Title: Dmel\CG8664 (CG8664, isoform A) in Drosophila melanogaster

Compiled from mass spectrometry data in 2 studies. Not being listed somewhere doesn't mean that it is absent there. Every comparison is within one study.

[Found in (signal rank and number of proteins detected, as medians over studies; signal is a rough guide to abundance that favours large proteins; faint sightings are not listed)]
* midgut: rank 1200 of 2400 (1 study)

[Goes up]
* heterozygous atg2 mutation vs mtDNA mutator alone — whole third instar Drosophila melanogaster larvae — 3.6-fold (n=4)
* heterozygous dilp1 mutation vs mtDNA mutator alone — whole third instar Drosophila melanogaster larvae — 2.5-fold (n=4)

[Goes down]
* 0 h RPF vs -4 h RPF — midguts of w1118 Drosophila melanogaster animals — quantified only in -4 h RPF (n=4)